**Gossypium hirsutum LOC107953641, Rho GDP-dissociation inhibitor 1-like**

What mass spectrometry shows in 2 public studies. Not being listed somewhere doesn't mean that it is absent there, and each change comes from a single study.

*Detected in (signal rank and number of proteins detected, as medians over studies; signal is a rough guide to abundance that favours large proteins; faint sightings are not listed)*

- mature pollen	no. 480 of 4400 (1 study)
- pollen	no. 220 of 810 (1 study)
- pollen, binucleate microspore stage	no. 1600 of 4500 (1 study)